Rag2 – V(D)J recombination-activating protein 2, Mus musculus

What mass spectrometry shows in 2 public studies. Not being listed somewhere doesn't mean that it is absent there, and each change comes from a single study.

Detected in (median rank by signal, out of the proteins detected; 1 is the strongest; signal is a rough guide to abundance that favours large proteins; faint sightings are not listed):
* urine  no. 1100 of 2000 (1 study)
* bone marrow pro/pre-B cells  no. 2300 of 4200 (1 study)

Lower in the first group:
* leukemia with homozygous mutant IL7R vs control pro/pre-B cells [sorted CD45-intermediate B220-intermediate IgM-negative pro- and pre-B cell precursors from bone marrow of mice]: 3.8-fold (n=3)